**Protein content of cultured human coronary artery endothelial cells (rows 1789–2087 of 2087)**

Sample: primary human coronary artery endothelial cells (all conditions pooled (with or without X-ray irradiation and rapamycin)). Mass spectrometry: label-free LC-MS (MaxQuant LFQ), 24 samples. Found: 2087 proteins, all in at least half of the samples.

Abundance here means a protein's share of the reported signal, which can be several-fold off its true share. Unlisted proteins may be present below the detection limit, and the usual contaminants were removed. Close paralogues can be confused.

* JPT2 – Jupiter microtubule associated homolog 2 | 39 ppm, detected in 13 of 24
* PPP2R5E – Serine/threonine-protein phosphatase 2A 56 kDa regulatory subunit epsilon isoform | 39 ppm, detected in 16 of 24
* HS1BP3 – HCLS1-binding protein 3 | 39 ppm, detected in 14 of 24
* NFU1 – NFU1 iron-sulfur cluster scaffold homolog, mitochondrial | 39 ppm, detected in 16 of 24
* EXOC5 – Exocyst complex component 5 | 39 ppm, detected in 22 of 24
* NUP107 – Nuclear pore complex protein Nup107 | 39 ppm, detected in 22 of 24
* GIMAP4 – GTPase IMAP family member 4 | 39 ppm, detected in 13 of 24
* PIK3C2A – Phosphatidylinositol 4-phosphate 3-kinase C2 domain-containing subunit alpha | 39 ppm, detected in 20 of 24
* POGLUT1 – Protein O-glucosyltransferase 1 | 39 ppm, detected in 21 of 24
* MRPL1 – Large ribosomal subunit protein uL1m | 39 ppm, detected in 23 of 24
* GOLPH3 – Golgi phosphoprotein 3 | 38 ppm, detected in 19 of 24
* MICAL2 – [F-actin]-monooxygenase MICAL2 | 38 ppm, detected in 20 of 24
* DOCK9 – Dedicator of cytokinesis protein 9 | 38 ppm, detected in 21 of 24
* DOCK4 – Dedicator of cytokinesis protein 4 | 38 ppm, detected in 22 of 24
* ACOX3 – Peroxisomal acyl-coenzyme A oxidase 3 | 38 ppm
* POLR2C – DNA-directed RNA polymerase II subunit RPB3 | 38 ppm, detected in 14 of 24
* RAB23 – Ras-related protein Rab-23 | 38 ppm, detected in 14 of 24
* OCIAD2 – OCIA domain-containing protein 2 | 38 ppm, detected in 12 of 24
* SEC24B – Protein transport protein Sec24B | 37 ppm, detected in 23 of 24
* PELP1 – Proline-, glutamic acid- and leucine-rich protein 1 | 37 ppm, detected in 20 of 24
* GALNS – N-acetylgalactosamine-6-sulfatase | 37 ppm, detected in 18 of 24
* ZFPL1 – Zinc finger protein-like 1 | 37 ppm, detected in 14 of 24
* UBE2Z – Ubiquitin-conjugating enzyme E2 Z | 37 ppm, detected in 15 of 24
* LRCH3 – DISP complex protein LRCH3 | 37 ppm, detected in 13 of 24
* RAB18 – Ras-related protein Rab-18 | 37 ppm, detected in 15 of 24
* PGP – Glycerol-3-phosphate phosphatase | 37 ppm, detected in 21 of 24
* COPS7A – COP9 signalosome complex subunit 7a | 37 ppm, detected in 22 of 24
* FHOD1 – FH1/FH2 domain-containing protein 1 | 36 ppm, detected in 18 of 24
* DCPS – m7GpppX diphosphatase | 36 ppm, detected in 15 of 24
* ALDH3A2 – Aldehyde dehydrogenase family 3 member A2 | 36 ppm, detected in 17 of 24
* DDX46 – Probable ATP-dependent RNA helicase DDX46 | 36 ppm, detected in 20 of 24
* NUP88 – Nuclear pore complex protein Nup88 | 36 ppm, detected in 16 of 24
* ATPAF2 – ATP synthase mitochondrial F1 complex assembly factor 2 | 36 ppm, detected in 20 of 24
* BUD31 – Protein BUD31 homolog | 36 ppm, detected in 16 of 24
* PTPN23 – Tyrosine-protein phosphatase non-receptor type 23 | 36 ppm, detected in 17 of 24
* TMED5 – Transmembrane emp24 domain-containing protein 5 | 36 ppm, detected in 16 of 24
* RAB3GAP2 – Rab3 GTPase-activating protein non-catalytic subunit | 36 ppm, detected in 18 of 24
* RABGGTA – Geranylgeranyl transferase type-2 subunit alpha | 36 ppm, detected in 16 of 24
* VPS11 – Vacuolar protein sorting-associated protein 11 homolog | 36 ppm, detected in 19 of 24
* FKBP7 – Peptidyl-prolyl cis-trans isomerase FKBP7 | 36 ppm, detected in 15 of 24
* STRN3 – Striatin-3 | 35 ppm, detected in 17 of 24
* DGKA – Diacylglycerol kinase alpha | 35 ppm, detected in 21 of 24
* SLFN5 – Schlafen family member 5 | 35 ppm, detected in 18 of 24
* RRAGC/RRAGD – Ras-related GTP-binding protein C | 35 ppm, detected in 23 of 24
* OXSM – 3-oxoacyl-[acyl-carrier-protein] synthase, mitochondrial | 35 ppm, detected in 20 of 24
* IMMT – MICOS complex subunit MIC60 | 35 ppm, detected in 17 of 24
* CPD – Carboxypeptidase D | 35 ppm, detected in 17 of 24
* GOSR2 – Golgi SNAP receptor complex member 2 | 35 ppm, detected in 17 of 24
* STIM1 – Stromal interaction molecule 1 | 35 ppm, detected in 16 of 24
* FMNL3 – Formin-like protein 3 | 35 ppm, detected in 18 of 24
* UBXN4 – UBX domain-containing protein 4 | 35 ppm, detected in 17 of 24
* STUB1 – E3 ubiquitin-protein ligase CHIP | 35 ppm, detected in 15 of 24
* BIN1 – Myc box-dependent-interacting protein 1 | 34 ppm, detected in 12 of 24
* NT5C2 – Cytosolic purine 5'-nucleotidase | 34 ppm, detected in 18 of 24
* PTPN12 – Tyrosine-protein phosphatase non-receptor type 12 | 34 ppm, detected in 23 of 24
* SLC25A11 – Mitochondrial 2-oxoglutarate/malate carrier protein | 34 ppm, detected in 19 of 24
* LRRFIP2 – Leucine-rich repeat flightless-interacting protein 2 | 34 ppm, detected in 12 of 24
* NECTIN2 – Nectin-2 | 34 ppm, detected in 15 of 24
* GNPDA2 – Glucosamine-6-phosphate deaminase 2 | 34 ppm, detected in 16 of 24
* EPB41L2 – Band 4.1-like protein 2 | 34 ppm, detected in 19 of 24
* PDHX – Pyruvate dehydrogenase protein X component, mitochondrial | 34 ppm, detected in 21 of 24
* ALDH16A1 – Aldehyde dehydrogenase family 16 member A1 | 34 ppm, detected in 20 of 24
* NAA10 – N-alpha-acetyltransferase 10 | 34 ppm, detected in 15 of 24
* RMDN3 – Regulator of microtubule dynamics protein 3 | 34 ppm, detected in 15 of 24
* CDC42BPA – Serine/threonine-protein kinase MRCK alpha | 34 ppm, detected in 18 of 24
* DCXR – L-xylulose reductase | 34 ppm, detected in 18 of 24
* STAM – Signal transducing adapter molecule 1 | 34 ppm, detected in 18 of 24
* PTPRB – Receptor-type tyrosine-protein phosphatase beta | 34 ppm, detected in 15 of 24
* MYG1 – MYG1 exonuclease | 33 ppm, detected in 16 of 24
* OS9 – Protein OS-9 | 33 ppm, detected in 17 of 24
* GTPBP4 – GTP-binding protein 4 | 33 ppm, detected in 14 of 24
* GNL3 – Guanine nucleotide-binding protein-like 3 | 33 ppm, detected in 16 of 24
* BID – BH3-interacting domain death agonist | 33 ppm, detected in 14 of 24
* SON – Protein SON | 33 ppm, detected in 15 of 24
* STING1 – Stimulator of interferon genes protein | 33 ppm, detected in 12 of 24
* MCCC2 – Methylcrotonoyl-CoA carboxylase beta chain, mitochondrial | 33 ppm, detected in 19 of 24
* GMPPA – Mannose-1-phosphate guanylyltransferase regulatory subunit alpha | 33 ppm, detected in 15 of 24
* MTMR6 – Phosphatidylinositol-3,5-bisphosphate 3-phosphatase MTMR6 | 33 ppm, detected in 18 of 24
* WDR82 – WD repeat-containing protein 82 | 33 ppm, detected in 13 of 24
* DOCK1 – Dedicator of cytokinesis protein 1 | 33 ppm, detected in 17 of 24
* SLC25A22 – Mitochondrial glutamate carrier 1 | 33 ppm, detected in 16 of 24
* TEX10 – Testis-expressed protein 10 | 33 ppm, detected in 16 of 24
* MAP4K4 – Mitogen-activated protein kinase kinase kinase kinase 4 | 33 ppm, detected in 22 of 24
* TNFAIP8L3 – Tumor necrosis factor alpha-induced protein 8-like protein 3 | 33 ppm, detected in 16 of 24
* FKBP14 – Peptidyl-prolyl cis-trans isomerase FKBP14 | 33 ppm, detected in 15 of 24
* LSM1 – U6 snRNA-associated Sm-like protein LSm1 | 33 ppm, detected in 16 of 24
* NDUFS6 – NADH dehydrogenase [ubiquinone] iron-sulfur protein 6, mitochondrial | 32 ppm, detected in 13 of 24
* SNAPIN – SNARE-associated protein Snapin | 32 ppm, detected in 17 of 24
* UBA5 – Ubiquitin-like modifier-activating enzyme 5 | 32 ppm, detected in 13 of 24
* ANO10 – Anoctamin-10 | 32 ppm, detected in 13 of 24
* GCLM – Glutamate--cysteine ligase regulatory subunit | 32 ppm, detected in 13 of 24
* ASCC3 – Activating signal cointegrator 1 complex subunit 3 | 32 ppm, detected in 18 of 24
* PURB – Transcriptional regulator protein Pur-beta | 32 ppm, detected in 16 of 24
* RNF213 – E3 ubiquitin-protein ligase RNF213 | 32 ppm, detected in 21 of 24
* VPS18 – Vacuolar protein sorting-associated protein 18 homolog | 32 ppm, detected in 16 of 24
* RASA1 – Ras GTPase-activating protein 1 | 32 ppm, detected in 15 of 24
* ALG5 – Dolichyl-phosphate beta-glucosyltransferase | 32 ppm, detected in 14 of 24
* KYAT3 – Kynurenine--oxoglutarate transaminase 3 | 32 ppm, detected in 14 of 24
* THOC5 – THO complex subunit 5 | 32 ppm, detected in 18 of 24
* DNAJB1 – DnaJ homolog subfamily B member 1 | 32 ppm, detected in 19 of 24
* ARMC1 – Armadillo repeat-containing protein 1 | 31 ppm, detected in 12 of 24
* HSD17B11 – Estradiol 17-beta-dehydrogenase 11 | 31 ppm, detected in 17 of 24
* CPSF3 – Cleavage and polyadenylation specificity factor subunit 3 | 31 ppm, detected in 17 of 24
* TRMT1 – tRNA (guanine(26)-N(2))-dimethyltransferase | 31 ppm, detected in 20 of 24
* MAPK14 – Mitogen-activated protein kinase 14 | 31 ppm, detected in 18 of 24
* NHLRC2 – NHL repeat-containing protein 2 | 31 ppm, detected in 19 of 24
* FXR2 – RNA-binding protein FXR2 | 31 ppm, detected in 16 of 24
* MICU2 – Calcium uptake protein 2, mitochondrial | 31 ppm, detected in 15 of 24
* MAP7D1 – MAP7 domain-containing protein 1 | 31 ppm, detected in 19 of 24
* CLASP1 – CLIP-associating protein 1 | 31 ppm, detected in 17 of 24
* RBM4 – RNA-binding protein 4 | 31 ppm, detected in 18 of 24
* ZNF207 – BUB3-interacting and GLEBS motif-containing protein ZNF207 | 30 ppm, detected in 12 of 24
* TOR1B – Torsin-1B | 30 ppm, detected in 12 of 24
* HM13 – Signal peptide peptidase | 30 ppm, detected in 12 of 24
* ITPRIP – Inositol 1,4,5-trisphosphate receptor-interacting protein | 30 ppm, detected in 16 of 24
* MTA2 – Metastasis-associated protein MTA2 | 29 ppm, detected in 19 of 24
* BCS1L – Mitochondrial chaperone BCS1 | 29 ppm, detected in 19 of 24
* PPP6C – Serine/threonine-protein phosphatase 6 catalytic subunit | 29 ppm, detected in 18 of 24
* PDCD11 – Protein RRP5 homolog | 29 ppm, detected in 20 of 24
* EIF4G3 – Eukaryotic translation initiation factor 4 gamma 3 | 29 ppm, detected in 18 of 24
* KIFBP – KIF-binding protein | 29 ppm, detected in 18 of 24
* USP15 – Ubiquitin carboxyl-terminal hydrolase 15 | 29 ppm, detected in 23 of 24
* SEC24A – Protein transport protein Sec24A | 29 ppm, detected in 16 of 24
* HDAC1 – Histone deacetylase 1 | 29 ppm, detected in 13 of 24
* PALLD – Palladin | 29 ppm, detected in 13 of 24
* HTATIP2 – Protein HTATIP2 | 29 ppm, detected in 13 of 24
* PPP6R3 – Serine/threonine-protein phosphatase 6 regulatory subunit 3 | 29 ppm, detected in 18 of 24
* UMPS – Uridine 5'-monophosphate synthase | 29 ppm, detected in 12 of 24
* DDB2 – DNA damage-binding protein 2 | 29 ppm, detected in 17 of 24
* EFL1 – Elongation factor-like GTPase 1 | 29 ppm, detected in 17 of 24
* RBM12 – RNA-binding protein 12 | 28 ppm, detected in 13 of 24
* HCFC1 – Host cell factor 1 | 28 ppm, detected in 17 of 24
* FNBP1L – Formin-binding protein 1-like | 28 ppm, detected in 16 of 24
* ATXN10 – Ataxin-10 | 28 ppm, detected in 16 of 24
* CNOT1 – CCR4-NOT transcription complex subunit 1 | 28 ppm, detected in 18 of 24
* ERLIN2 – Erlin-2 | 28 ppm, detected in 13 of 24
* ARF6 – ADP-ribosylation factor 6 | 28 ppm, detected in 16 of 24
* ATG7 – Ubiquitin-like modifier-activating enzyme ATG7 | 28 ppm, detected in 19 of 24
* DPP9 – Dipeptidyl peptidase 9 | 28 ppm, detected in 20 of 24
* NCSTN – Nicastrin | 28 ppm, detected in 13 of 24
* DNAJA3 – DnaJ homolog subfamily A member 3, mitochondrial | 28 ppm, detected in 18 of 24
* MTX1 – Metaxin-1 | 28 ppm, detected in 15 of 24
* TRMT112 – Multifunctional methyltransferase subunit TRM112-like protein | 28 ppm, detected in 16 of 24
* MRPL10 – Large ribosomal subunit protein uL10m | 27 ppm, detected in 14 of 24
* TM9SF4 – Transmembrane 9 superfamily member 4 | 27 ppm, detected in 12 of 24
* PPP3R1 – Calcineurin subunit B type 1 | 27 ppm, detected in 16 of 24
* TUBA4A – Tubulin alpha-4A chain | 27 ppm, detected in 14 of 24
* MOV10 – Helicase MOV-10 | 27 ppm, detected in 13 of 24
* STXBP2 – Syntaxin-binding protein 2 | 27 ppm, detected in 14 of 24
* MMUT – Methylmalonyl-CoA mutase, mitochondrial | 27 ppm, detected in 17 of 24
* LRRC40 – Leucine-rich repeat-containing protein 40 | 27 ppm, detected in 12 of 24
* VPS45 – Vacuolar protein sorting-associated protein 45 | 27 ppm, detected in 13 of 24
* VPS16 – Vacuolar protein sorting-associated protein 16 homolog | 27 ppm, detected in 14 of 24
* TRNT1 – CCA tRNA nucleotidyltransferase 1, mitochondrial | 27 ppm, detected in 15 of 24
* FRYL – Protein furry homolog-like | 26 ppm, detected in 17 of 24
* ABI1 – Abl interactor 1 | 26 ppm, detected in 15 of 24
* NHP2 – H/ACA ribonucleoprotein complex subunit 2 | 26 ppm, detected in 13 of 24
* WDR12 – Ribosome biogenesis protein WDR12 | 26 ppm, detected in 15 of 24
* KGD4 – Alpha-ketoglutarate dehydrogenase component 4 | 26 ppm, detected in 13 of 24
* HSBP1 – Heat shock factor-binding protein 1 | 26 ppm, detected in 13 of 24
* DGLUCY – D-glutamate cyclase, mitochondrial | 26 ppm, detected in 13 of 24
* CCNY – Cyclin-Y | 26 ppm, detected in 13 of 24
* METAP2 – Methionine aminopeptidase 2 | 26 ppm, detected in 13 of 24
* ACSL1 – Long-chain-fatty-acid--CoA ligase 1 | 26 ppm, detected in 14 of 24
* GALNT1 – Polypeptide N-acetylgalactosaminyltransferase 1 | 26 ppm, detected in 15 of 24
* ZW10 – Centromere/kinetochore protein zw10 homolog | 26 ppm, detected in 16 of 24
* DNAJC7 – DnaJ homolog subfamily C member 7 | 26 ppm, detected in 15 of 24
* DIS3 – Exosome complex exonuclease RRP44 | 25 ppm, detected in 17 of 24
* MRPL39 – Large ribosomal subunit protein mL39 | 25 ppm, detected in 16 of 24
* AKT1 – RAC-alpha serine/threonine-protein kinase | 25 ppm, detected in 13 of 24
* TRIM22 – E3 ubiquitin-protein ligase TRIM22 | 25 ppm, detected in 19 of 24
* EMD – Emerin | 25 ppm, detected in 13 of 24
* IDI1 – Isopentenyl-diphosphate Delta-isomerase 1 | 25 ppm, detected in 15 of 24
* NEK9 – Serine/threonine-protein kinase Nek9 | 25 ppm, detected in 14 of 24
* QRICH1 – Transcriptional regulator QRICH1 | 25 ppm, detected in 14 of 24
* NUP188 – Nucleoporin NUP188 | 25 ppm, detected in 21 of 24
* FLAD1 – FAD synthase | 25 ppm, detected in 19 of 24
* BMX – Cytoplasmic tyrosine-protein kinase BMX | 25 ppm, detected in 17 of 24
* RFTN1 – Raftlin | 24 ppm, detected in 15 of 24
* NDUFV2 – NADH dehydrogenase [ubiquinone] flavoprotein 2, mitochondrial | 24 ppm, detected in 13 of 24
* PRKCA – Protein kinase C alpha type | 24 ppm, detected in 15 of 24
* HSPA4L – Heat shock 70 kDa protein 4L | 24 ppm, detected in 15 of 24
* CCDC90B – Coiled-coil domain-containing protein 90B, mitochondrial | 24 ppm, detected in 12 of 24
* NADSYN1 – Glutamine-dependent NAD(+) synthetase | 24 ppm, detected in 14 of 24
* NRCAM – Neuronal cell adhesion molecule | 24 ppm, detected in 16 of 24
* NUP50 – Nuclear pore complex protein Nup50 | 24 ppm, detected in 15 of 24
* CRYZL1 – Quinone oxidoreductase-like protein 1 | 24 ppm, detected in 15 of 24
* EPHX1 – Epoxide hydrolase 1 | 24 ppm, detected in 13 of 24
* TOMM22 – Mitochondrial import receptor subunit TOM22 homolog | 24 ppm, detected in 13 of 24
* DDX24 – ATP-dependent RNA helicase DDX24 | 24 ppm, detected in 17 of 24
* TBC1D13 – TBC1 domain family member 13 | 24 ppm, detected in 13 of 24
* POR – NADPH--cytochrome P450 reductase | 24 ppm, detected in 14 of 24
* GGCT – Gamma-glutamylcyclotransferase | 23 ppm, detected in 13 of 24
* SORD – Sorbitol dehydrogenase | 23 ppm, detected in 14 of 24
* VPS37B – Vacuolar protein sorting-associated protein 37B | 23 ppm, detected in 16 of 24
* XPO7 – Exportin-7 | 23 ppm, detected in 14 of 24
* POLR2A – DNA-directed RNA polymerase II subunit RPB1 | 23 ppm, detected in 17 of 24
* BAG5 – BAG family molecular chaperone regulator 5 | 23 ppm, detected in 14 of 24
* CCN1 – CCN family member 1 | 23 ppm, detected in 12 of 24
* TRIP12 – E3 ubiquitin-protein ligase TRIP12 | 23 ppm, detected in 16 of 24
* TTYH3 – Protein tweety homolog 3 | 23 ppm, detected in 14 of 24
* MAN1B1 – Endoplasmic reticulum mannosyl-oligosaccharide 1,2-alpha-mannosidase | 23 ppm, detected in 16 of 24
* NUP214 – Nuclear pore complex protein Nup214 | 23 ppm, detected in 18 of 24
* BCAS2 – Pre-mRNA-splicing factor SPF27 | 23 ppm, detected in 14 of 24
* AGRN – Agrin | 22 ppm, detected in 15 of 24
* ACADSB – Short/branched chain specific acyl-CoA dehydrogenase, mitochondrial | 22 ppm, detected in 12 of 24
* SAMHD1 – Deoxynucleoside triphosphate triphosphohydrolase SAMHD1 | 22 ppm, detected in 16 of 24
* SCFD2 – Sec1 family domain-containing protein 2 | 21 ppm, detected in 16 of 24
* STXBP3 – Syntaxin-binding protein 3 | 21 ppm, detected in 15 of 24
* IST1 – IST1 homolog | 21 ppm, detected in 17 of 24
* GALNT7 – N-acetylgalactosaminyltransferase 7 | 21 ppm, detected in 14 of 24
* YKT6 – Synaptobrevin homolog YKT6 | 21 ppm, detected in 13 of 24
* EXOSC2 – Exosome complex component RRP4 | 21 ppm, detected in 15 of 24
* GLYR1 – Cytokine-like nuclear factor N-PAC | 21 ppm, detected in 12 of 24
* LAS1L – Ribosomal biogenesis protein LAS1L | 21 ppm, detected in 17 of 24
* ACOT8 – Acyl-coenzyme A thioesterase 8 | 21 ppm, detected in 15 of 24
* MRPL17 – Large ribosomal subunit protein bL17m | 21 ppm, detected in 16 of 24
* UBE3C – Ubiquitin-protein ligase E3C | 21 ppm, detected in 16 of 24
* CYC1 – Cytochrome c1, heme protein, mitochondrial | 21 ppm, detected in 15 of 24
* WDR11 – WD repeat-containing protein 11 | 21 ppm, detected in 15 of 24
* NUP85 – Nuclear pore complex protein Nup85 | 21 ppm, detected in 13 of 24
* DYSF – Dysferlin | 21 ppm, detected in 17 of 24
* THUMPD1 – THUMP domain-containing protein 1 | 21 ppm, detected in 14 of 24
* ACACA – Acetyl-CoA carboxylase 1 | 20 ppm, detected in 13 of 24
* CDC16 – Cell division cycle protein 16 homolog | 20 ppm, detected in 13 of 24
* ERLIN1 – Erlin-1 | 20 ppm, detected in 12 of 24
* ARHGEF10 – Rho guanine nucleotide exchange factor 10 | 20 ppm, detected in 16 of 24
* TBCD – Tubulin-specific chaperone D | 20 ppm, detected in 15 of 24
* INPP1 – Inositol polyphosphate 1-phosphatase | 20 ppm, detected in 14 of 24
* MRPS30 – Large ribosomal subunit protein mL65 | 20 ppm, detected in 13 of 24
* NFS1 – Cysteine desulfurase | 20 ppm, detected in 13 of 24
* U2SURP – U2 snRNP-associated SURP motif-containing protein | 20 ppm, detected in 14 of 24
* NF2 – Merlin | 20 ppm, detected in 15 of 24
* TINAGL1 – Tubulointerstitial nephritis antigen-like | 20 ppm, detected in 13 of 24
* ALDH1A3 – Retinaldehyde dehydrogenase 3 | 20 ppm, detected in 12 of 24
* SLC27A3 – Long-chain fatty acid transport protein 3 | 20 ppm, detected in 16 of 24
* ARL8A – ADP-ribosylation factor-like protein 8A | 20 ppm, detected in 12 of 24
* ACOT2/ACOT1 – Acyl-coenzyme A thioesterase 2, mitochondrial | 20 ppm, detected in 13 of 24
* THYN1 – Thymocyte nuclear protein 1 | 20 ppm, detected in 13 of 24
* ATP6V1F – V-type proton ATPase subunit F | 20 ppm, detected in 14 of 24
* DNMBP – Dynamin-binding protein | 20 ppm, detected in 17 of 24
* COMMD8 – COMM domain-containing protein 8 | 19 ppm, detected in 12 of 24
* PSMG1 – Proteasome assembly chaperone 1 | 19 ppm, detected in 12 of 24
* GNPAT – Dihydroxyacetone phosphate acyltransferase | 19 ppm, detected in 16 of 24
* POP1 – Ribonucleases P/MRP protein subunit POP1 | 19 ppm, detected in 14 of 24
* AFAP1 – Actin filament-associated protein 1 | 19 ppm, detected in 13 of 24
* KIF13B – Kinesin-like protein KIF13B | 19 ppm, detected in 14 of 24
* DNAJC11 – DnaJ homolog subfamily C member 11 | 19 ppm, detected in 12 of 24
* FUBP3 – Far upstream element-binding protein 3 | 18 ppm, detected in 13 of 24
* ISOC1 – Isochorismatase domain-containing protein 1 | 18 ppm, detected in 14 of 24
* VPS25 – Vacuolar protein-sorting-associated protein 25 | 18 ppm, detected in 12 of 24
* LRSAM1 – E3 ubiquitin-protein ligase LRSAM1 | 18 ppm, detected in 12 of 24
* RAVER1 – Ribonucleoprotein PTB-binding 1 | 18 ppm, detected in 12 of 24
* IPO4 – Importin-4 | 17 ppm, detected in 18 of 24
* ACSF3 – Malonate--CoA ligase ACSF3, mitochondrial | 17 ppm, detected in 18 of 24
* IWS1 – Protein IWS1 homolog | 17 ppm, detected in 12 of 24
* TRIM47 – E3 ubiquitin-protein ligase TRIM47 | 17 ppm, detected in 12 of 24
* PIGS – GPI-anchor transamidase component PIGS | 17 ppm, detected in 14 of 24
* PSIP1 – PC4 and SFRS1-interacting protein | 17 ppm, detected in 12 of 24
* AFG3L2 – Mitochondrial inner membrane m-AAA protease component AFG3L2 | 17 ppm, detected in 12 of 24
* SCPEP1 – Retinoid-inducible serine carboxypeptidase | 17 ppm, detected in 16 of 24
* IGF2R – Cation-independent mannose-6-phosphate receptor | 17 ppm, detected in 14 of 24
* TAB1 – TGF-beta-activated kinase 1 and MAP3K7-binding protein 1 | 16 ppm, detected in 14 of 24
* GSK3A – Glycogen synthase kinase-3 alpha | 16 ppm, detected in 13 of 24
* TMEM214 – Transmembrane protein 214 | 16 ppm, detected in 13 of 24
* NAA50 – N-alpha-acetyltransferase 50 | 16 ppm, detected in 13 of 24
* DCUN1D1 – DCN1-like protein 1 | 16 ppm, detected in 15 of 24
* ADPRS – ADP-ribosylhydrolase ARH3 | 16 ppm, detected in 12 of 24
* MICAL1 – [F-actin]-monooxygenase MICAL1 | 16 ppm, detected in 14 of 24
* ISYNA1 – Inositol-3-phosphate synthase 1 | 16 ppm, detected in 15 of 24
* SHOC2 – Leucine-rich repeat protein SHOC-2 | 16 ppm, detected in 12 of 24
* ALG2 – Alpha-1,3/1,6-mannosyltransferase ALG2 | 16 ppm, detected in 12 of 24
* DDX50 – ATP-dependent RNA helicase DDX50 | 16 ppm, detected in 12 of 24
* CHERP – Calcium homeostasis endoplasmic reticulum protein | 16 ppm, detected in 15 of 24
* RRM2B – Ribonucleoside-diphosphate reductase subunit M2 B | 15 ppm, detected in 14 of 24
* HSPBP1 – Hsp70-binding protein 1 | 15 ppm, detected in 12 of 24
* TENM3 – Teneurin-3 | 15 ppm, detected in 12 of 24
* MRPL41 – Large ribosomal subunit protein mL41 | 15 ppm, detected in 13 of 24
* MTOR – Serine/threonine-protein kinase mTOR | 15 ppm, detected in 12 of 24
* NUBP2 – Cytosolic Fe-S cluster assembly factor NUBP2 | 15 ppm, detected in 13 of 24
* CELF1 – CUGBP Elav-like family member 1 | 14 ppm, detected in 12 of 24
* OCIAD1 – OCIA domain-containing protein 1 | 14 ppm, detected in 14 of 24
* NRDC – Nardilysin | 14 ppm, detected in 12 of 24
* ROCK1 – Rho-associated protein kinase 1 | 14 ppm, detected in 13 of 24
* FOCAD – Focadhesin | 13 ppm, detected in 12 of 24
* NEDD4 – E3 ubiquitin-protein ligase NEDD4 | 13 ppm, detected in 14 of 24
* SUMF1 – Formylglycine-generating enzyme | 13 ppm, detected in 12 of 24
* NAA25 – N-alpha-acetyltransferase 25, NatB auxiliary subunit | 13 ppm, detected in 12 of 24
* CPSF2 – Cleavage and polyadenylation specificity factor subunit 2 | 13 ppm, detected in 12 of 24
* CIAO1 – Probable cytosolic iron-sulfur protein assembly protein CIAO1 | 13 ppm, detected in 13 of 24
* VPS39 – Vam6/Vps39-like protein | 13 ppm, detected in 12 of 24
* MBD2 – Methyl-CpG-binding domain protein 2 | 12 ppm, detected in 12 of 24
* HMOX1 – Heme oxygenase 1 | 12 ppm, detected in 13 of 24
* NELFB – Negative elongation factor B | 12 ppm, detected in 12 of 24
* CNTNAP1 – Contactin-associated protein 1 | 11 ppm, detected in 14 of 24
* P4HTM – Transmembrane prolyl 4-hydroxylase | 11 ppm, detected in 12 of 24
* TAMM41 – Phosphatidate cytidylyltransferase, mitochondrial | 11 ppm, detected in 12 of 24
* AQR – RNA helicase aquarius | 9.3 ppm, detected in 12 of 24
* RRP12 – RRP12-like protein | 9.2 ppm, detected in 14 of 24